Title: vesicle-fusing ATPase (VPS4A) in Gallus gallus

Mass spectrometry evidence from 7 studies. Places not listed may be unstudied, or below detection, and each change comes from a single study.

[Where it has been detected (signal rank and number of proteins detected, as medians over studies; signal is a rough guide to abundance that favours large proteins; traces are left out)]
  brain [#1200 of 6300 (1 study)]
  chondrogenic micromass culture [#1600 of 5900 (1 study)]
  midbrain [#1700 of 5800 (1 study)]
  DT40 cells [#2200 of 5100 (2 studies, 2100 to 2300)]
  liver [#2800 of 5300 (1 study)]
  bursa of Fabricius (Gallus gallus with Reticuloendotheliosis virus) [#3100 of 5600 (1 study)]

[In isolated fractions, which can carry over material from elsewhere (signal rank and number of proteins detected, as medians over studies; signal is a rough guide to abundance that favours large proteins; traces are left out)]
  DT40 cells, chromatin [#690 of 4200 (1 study)]

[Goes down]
  chondrogenic micromass cultures from chicken embryonic limb bud chondroprogenitor cells | day 6 vs day 1 of chondrogenic culture | 1.6× (n=3)